Fjoh_4468 DUF3570 domain-containing protein, Flavobacterium johnsoniae [A5FBF5]

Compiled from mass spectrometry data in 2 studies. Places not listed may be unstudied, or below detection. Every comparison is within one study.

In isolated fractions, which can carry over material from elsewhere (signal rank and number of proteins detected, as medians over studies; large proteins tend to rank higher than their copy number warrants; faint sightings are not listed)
• cultured cells, outer membrane: no. 30 of 1800 (1 study)
• cultured cells, membranes: no. 110 of 1800 (1 study)
• cultured cells, soluble fraction: no. 520 of 2400 (1 study)